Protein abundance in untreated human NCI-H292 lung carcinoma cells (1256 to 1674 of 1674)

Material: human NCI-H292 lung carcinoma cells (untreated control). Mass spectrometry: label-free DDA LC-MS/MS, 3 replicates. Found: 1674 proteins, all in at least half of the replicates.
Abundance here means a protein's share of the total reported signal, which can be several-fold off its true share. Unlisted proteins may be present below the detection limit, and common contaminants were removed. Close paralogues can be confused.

1256. PSMD4: 63 ppm
1257. HECTD1: 63 ppm
1258. CORO1C: 62 ppm
1259. COPS7A: 62 ppm
1260. ENOPH1: 62 ppm
1261. DCXR: 61 ppm
1262. SEPHS1: 61 ppm
1263. BDH1: 61 ppm
1264. BAIAP2: 61 ppm
1265. LGALS3: 61 ppm
1266. CSNK2A2: 61 ppm
1267. SRSF11: 61 ppm
1268. MAGED2: 61 ppm
1269. CFL2: 61 ppm
1270. IFI16: 61 ppm
1271. ECI2: 61 ppm
1272. YARS2: 60 ppm
1273. RFC3: 60 ppm
1274. LXN: 60 ppm
1275. NDUFS8: 60 ppm
1276. DLG1: 60 ppm
1277. EXOSC2: 60 ppm
1278. TIMM50: 59 ppm
1279. ADAM10: 59 ppm
1280. TNFAIP2: 59 ppm
1281. UCHL5: 59 ppm
1282. EHD4: 59 ppm
1283. HCFC1: 59 ppm
1284. MRPL44: 59 ppm
1285. DSG2: 59 ppm
1286. TUBG1/TUBG2: 59 ppm
1287. PFDN4: 58 ppm
1288. AKAP12: 58 ppm
1289. ARL1: 58 ppm
1290. CAB39: 58 ppm
1291. ROCK2: 58 ppm
1292. RSL1D1: 58 ppm
1293. NUDCD3: 58 ppm
1294. METAP1: 58 ppm
1295. TSNAX: 58 ppm
1296. PPP2R5D: 58 ppm
1297. CTSC: 58 ppm
1298. MRPL19: 58 ppm
1299. CCDC47: 57 ppm
1300. TOMM34: 57 ppm
1301. EPB41L1: 57 ppm
1302. ZFR: 57 ppm
1303. PFDN5: 57 ppm
1304. DRAP1: 57 ppm
1305. SLC25A11: 57 ppm
1306. ANP32B: 57 ppm
1307. OSBPL3: 56 ppm
1308. PMPCB: 56 ppm
1309. GSTT2/GSTT2B: 56 ppm
1310. MAP2K3: 56 ppm
1311. TJP1: 56 ppm
1312. ZPR1: 56 ppm
1313. RAB32: 56 ppm
1314. UBR4: 56 ppm
1315. NMES1: 56 ppm
1316. SH3GLB1: 56 ppm
1317. ELOC: 56 ppm
1318. PDPR: 56 ppm
1319. MTX1: 55 ppm
1320. EPHX1: 55 ppm
1321. CYC1: 55 ppm
1322. NSF: 55 ppm
1323. SNRPC: 55 ppm
1324. BID: 55 ppm
1325. DNMT1: 54 ppm
1326. TWF2: 54 ppm
1327. RAB2A: 54 ppm
1328. HIBCH: 54 ppm
1329. KCTD12: 53 ppm
1330. PRKRA: 53 ppm
1331. OVCA2: 53 ppm
1332. SLC25A4: 53 ppm
1333. MTX2: 53 ppm
1334. CNOT1: 53 ppm
1335. DAP3: 53 ppm
1336. MRPL28: 53 ppm
1337. AKR7A2: 53 ppm
1338. SEPTIN8: 53 ppm
1339. HEXIM1: 52 ppm
1340. USP24: 52 ppm
1341. BRAT1: 52 ppm
1342. VPS28: 52 ppm
1343. COPZ1: 52 ppm
1344. GSR: 52 ppm
1345. EIF1: 52 ppm
1346. NUDCD1: 52 ppm
1347. IVD: 51 ppm
1348. NAT10: 51 ppm
1349. IRF2BPL: 51 ppm
1350. HNRNPDL: 51 ppm
1351. SQSTM1: 51 ppm
1352. PYCR3: 50 ppm
1353. CNP: 50 ppm
1354. VAPA: 50 ppm
1355. NCAPD2: 50 ppm
1356. STT3B: 50 ppm
1357. VAT1: 50 ppm
1358. LANCL2: 50 ppm
1359. PPP4R3A: 50 ppm
1360. HTATIP2: 49 ppm
1361. CSNK2A1: 49 ppm
1362. IDH3G: 49 ppm
1363. RSU1: 49 ppm
1364. VPS52: 49 ppm
1365. MRPL1: 49 ppm
1366. CTSA: 49 ppm
1367. AHCYL1: 49 ppm
1368. CRYBG1: 48 ppm
1369. TCEA1: 48 ppm
1370. DNAJC2: 48 ppm
1371. GTF2F1: 48 ppm
1372. CLUH: 47 ppm
1373. GOLGA2: 47 ppm
1374. PDAP1: 47 ppm
1375. TNS4: 47 ppm
1376. TOP1: 47 ppm
1377. CLINT1: 47 ppm
1378. ARFGAP2: 46 ppm
1379. GID8: 46 ppm
1380. ALDH3A1: 46 ppm
1381. AP2A2: 46 ppm
1382. NELFA: 46 ppm
1383. HSDL2: 45 ppm
1384. PPP2R2A: 45 ppm
1385. PUDP: 45 ppm
1386. NF1: 45 ppm
1387. ARAP1: 44 ppm
1388. ABAT: 44 ppm
1389. GALNT1: 44 ppm
1390. DNAJB11: 44 ppm
1391. PAF1: 44 ppm
1392. SFXN3: 44 ppm
1393. HARS1: 44 ppm
1394. TCF25: 43 ppm
1395. SARS2: 43 ppm
1396. AAMP: 43 ppm
1397. MSH6: 43 ppm
1398. SYMPK: 43 ppm
1399. NDUFA8: 43 ppm
1400. TRIM21: 43 ppm
1401. GSN: 42 ppm
1402. NPM3: 42 ppm
1403. MYCBP: 42 ppm
1404. MAPK14: 42 ppm
1405. MOGS: 41 ppm
1406. SRM: 41 ppm
1407. SOWAHC: 41 ppm
1408. PMM2: 41 ppm
1409. PABPC4: 41 ppm
1410. TNPO2: 41 ppm
1411. CIB1: 41 ppm
1412. FAM83H: 41 ppm
1413. PITRM1: 41 ppm
1414. GSK3B: 40 ppm
1415. PCNP: 40 ppm
1416. AGL: 40 ppm
1417. NTPCR: 40 ppm
1418. SRC: 40 ppm
1419. MPRIP: 40 ppm
1420. QDPR: 40 ppm
1421. DHCR24: 40 ppm
1422. MYO1E: 40 ppm
1423. H2BC12/H2BC12L/H2BC5/…: 40 ppm
1424. SLC39A7: 40 ppm
1425. AJUBA: 40 ppm
1426. NAGLU: 39 ppm
1427. GTF3C1: 39 ppm
1428. SCRIB: 39 ppm
1429. CTSH: 39 ppm
1430. SNAP23: 39 ppm
1431. DYNC1LI1: 39 ppm
1432. MEAK7: 39 ppm
1433. MRPL24: 39 ppm
1434. SCO1: 39 ppm
1435. AP3D1: 39 ppm
1436. OPA1: 39 ppm
1437. SH3BGRL: 38 ppm
1438. EIF1AY/EIF1AX: 38 ppm
1439. GMPR2: 38 ppm
1440. CPD: 38 ppm
1441. PRKAA1: 38 ppm
1442. SRP72: 38 ppm
1443. WAPL: 38 ppm
1444. CPSF6: 38 ppm
1445. PLXNB2: 38 ppm
1446. UFM1: 37 ppm
1447. ZC3HC1: 37 ppm
1448. SERPINB9: 37 ppm
1449. TBL1XR1: 37 ppm
1450. ZC3H15: 37 ppm
1451. POLR1A: 37 ppm
1452. IRF3: 37 ppm
1453. RPE: 37 ppm
1454. UROD: 37 ppm
1455. UNC93B1: 37 ppm
1456. TXLNA: 37 ppm
1457. CPPED1: 37 ppm
1458. PTPN11: 36 ppm
1459. CYB5R1: 36 ppm
1460. CTCF: 36 ppm
1461. AFG3L2: 36 ppm
1462. UBXN4: 36 ppm
1463. PAK2: 36 ppm
1464. RAB18: 36 ppm
1465. TMEM209: 36 ppm
1466. ALDH4A1: 36 ppm
1467. PPP2R5E: 36 ppm
1468. RPS23: 36 ppm
1469. ACBD3: 35 ppm
1470. MTDH: 35 ppm
1471. NCLN: 35 ppm
1472. SCFD1: 34 ppm
1473. CNOT2: 34 ppm
1474. NDUFB9: 34 ppm
1475. SAMM50: 34 ppm
1476. POLR1C: 34 ppm
1477. SKP1: 34 ppm
1478. UBAP2L: 34 ppm
1479. DHRS7B: 33 ppm
1480. NOP2: 33 ppm
1481. CUL4B: 33 ppm
1482. SH3GL1: 33 ppm
1483. PTK7: 33 ppm
1484. CPSF1: 33 ppm
1485. NDE1: 33 ppm
1486. INTS1: 33 ppm
1487. PHF5A: 32 ppm
1488. DNAJC13: 32 ppm
1489. SMC1A: 32 ppm
1490. ITGAV: 32 ppm
1491. SEC61A1: 32 ppm
1492. CHID1: 32 ppm
1493. SMARCA5: 32 ppm
1494. WASF2: 31 ppm
1495. SRSF5: 31 ppm
1496. UBR5: 31 ppm
1497. TECR: 31 ppm
1498. EML4: 31 ppm
1499. TIMM9: 31 ppm
1500. SLK: 31 ppm
1501. LAMA5: 31 ppm
1502. CUL1: 31 ppm
1503. ATP6V1G1: 30 ppm
1504. RBM25: 30 ppm
1505. WASHC5: 30 ppm
1506. NPLOC4: 30 ppm
1507. COPS7B: 30 ppm
1508. PSME3IP1: 30 ppm
1509. HMGB3: 30 ppm
1510. DTX3L: 30 ppm
1511. RCN2: 29 ppm
1512. RRP12: 29 ppm
1513. LSM6: 29 ppm
1514. PRPSAP2: 29 ppm
1515. PLAA: 29 ppm
1516. AK1: 29 ppm
1517. BAG5: 29 ppm
1518. INTS3: 28 ppm
1519. PRCP: 28 ppm
1520. IPO11: 28 ppm
1521. UBQLN1: 28 ppm
1522. PRPF40A: 28 ppm
1523. USP10: 28 ppm
1524. FLII: 28 ppm
1525. YKT6: 28 ppm
1526. GOLGB1: 28 ppm
1527. GRB2: 28 ppm
1528. MCU: 28 ppm
1529. MRPS18A: 28 ppm
1530. TOM1: 28 ppm
1531. DGKA: 28 ppm
1532. EMC1: 28 ppm
1533. LARP7: 28 ppm
1534. ACADSB: 28 ppm
1535. ANK3: 27 ppm
1536. PKP2: 27 ppm
1537. GBF1: 27 ppm
1538. YES1: 27 ppm
1539. CPSF7: 27 ppm
1540. OPTN: 27 ppm
1541. COA6: 26 ppm
1542. LUZP1: 26 ppm
1543. XPNPEP1: 26 ppm
1544. ATP6V1E1: 26 ppm
1545. IRF2BP2: 26 ppm
1546. DNAJC9: 26 ppm
1547. DNAJA2: 26 ppm
1548. FXR2: 26 ppm
1549. SMC2: 26 ppm
1550. POLDIP2: 26 ppm
1551. MRPS31: 26 ppm
1552. MRPL40: 26 ppm
1553. TBCD: 26 ppm
1554. OCIAD2: 25 ppm
1555. ARHGEF1: 25 ppm
1556. METTL1: 25 ppm
1557. LRRC41: 25 ppm
1558. ARMCX3: 24 ppm
1559. DENR: 24 ppm
1560. SUGT1: 24 ppm
1561. CEBPZ: 24 ppm
1562. SEPTIN10: 24 ppm
1563. PLRG1: 24 ppm
1564. SNX6: 24 ppm
1565. NUFIP2: 24 ppm
1566. NUP43: 23 ppm
1567. ARPC1A: 23 ppm
1568. NELFB: 23 ppm
1569. MTHFD1L: 23 ppm
1570. CHORDC1: 23 ppm
1571. LARS2: 23 ppm
1572. IST1: 23 ppm
1573. PMPCA: 23 ppm
1574. CTBP1: 23 ppm
1575. RTCB: 22 ppm
1576. POF1B: 22 ppm
1577. ABCF3: 22 ppm
1578. RBM47: 22 ppm
1579. POLD1: 22 ppm
1580. ACSL1: 22 ppm
1581. VPS35L: 22 ppm
1582. NEDD4: 21 ppm
1583. EML2: 21 ppm
1584. PEA15: 21 ppm
1585. RAB8A: 21 ppm
1586. BYSL: 21 ppm
1587. CRYZ: 21 ppm
1588. DIABLO: 21 ppm
1589. NADK2: 21 ppm
1590. TOR1AIP2: 20 ppm
1591. STAG2: 20 ppm
1592. NUCKS1: 20 ppm
1593. DHX30: 20 ppm
1594. CDV3: 20 ppm
1595. SF3B5: 20 ppm
1596. LAMTOR5: 20 ppm
1597. SPATS2L: 20 ppm
1598. NOB1: 19 ppm
1599. THRAP3: 18 ppm
1600. VWA8: 18 ppm
1601. ITPR3: 18 ppm
1602. GFM2: 18 ppm
1603. PPP1R12A: 18 ppm
1604. PI4K2A: 18 ppm
1605. PPP6R1: 18 ppm
1606. SLC25A12: 18 ppm
1607. OAS3: 17 ppm
1608. TRIM47: 17 ppm
1609. ATP6V1A: 17 ppm
1610. IGFBP7: 17 ppm
1611. KGD4: 16 ppm
1612. PTK2: 16 ppm
1613. RPAP1: 16 ppm
1614. VAPB: 16 ppm
1615. PPP4R3B: 15 ppm
1616. MRPS35: 15 ppm
1617. MPI: 15 ppm
1618. MRI1: 15 ppm
1619. RNF213: 15 ppm
1620. PHF6: 14 ppm
1621. CLPTM1: 14 ppm
1622. COPG2: 14 ppm
1623. DHX36: 14 ppm
1624. DTD1: 14 ppm
1625. GTF2F2: 14 ppm
1626. CHMP4A: 14 ppm
1627. RDH13: 14 ppm
1628. MED23: 14 ppm
1629. BROX: 14 ppm
1630. GLB1: 13 ppm
1631. RAB3GAP2: 13 ppm
1632. MIX23: 13 ppm
1633. GBA1: 13 ppm
1634. SNRNP40: 13 ppm
1635. KCMF1: 13 ppm
1636. EHBP1L1: 12 ppm
1637. LSM5: 12 ppm
1638. MACF1: 12 ppm
1639. UBQLN2: 12 ppm
1640. CISD1: 12 ppm
1641. NUDC: 12 ppm
1642. BRIX1: 12 ppm
1643. YLPM1: 11 ppm
1644. DST: 11 ppm
1645. RAP1GDS1: 11 ppm
1646. TBC1D9B: 11 ppm
1647. NFKB2: 11 ppm
1648. HMBS: 10 ppm
1649. REPIN1: 10 ppm
1650. HINT2: 10 ppm
1651. PIP4K2C: 10 ppm
1652. NBEAL2: 10 ppm
1653. C5orf22: 10 ppm
1654. LSM2: 9.9 ppm
1655. OSGEP: 9.6 ppm
1656. TANC1: 9.5 ppm
1657. POLRMT: 9.5 ppm
1658. PRKCD: 9.2 ppm
1659. PRKAG1: 8.6 ppm
1660. NUP214: 8.4 ppm
1661. EXOC1: 7.9 ppm
1662. ASL: 7.8 ppm
1663. SNRPF: 7.8 ppm
1664. AHNAK2: 7.2 ppm
1665. GNL1: 5.4 ppm
1666. H2AX: 5.3 ppm
1667. SPECC1: 5.1 ppm
1668. MRPS22: 4.2 ppm
1669. KANK4: 4 ppm
1670. INPPL1: 3.9 ppm
1671. ASPSCR1: 3.8 ppm
1672. NR3C1: 3.2 ppm
1673. ABHD14B: 2.6 ppm
1674. PGAM5: 0.98 ppm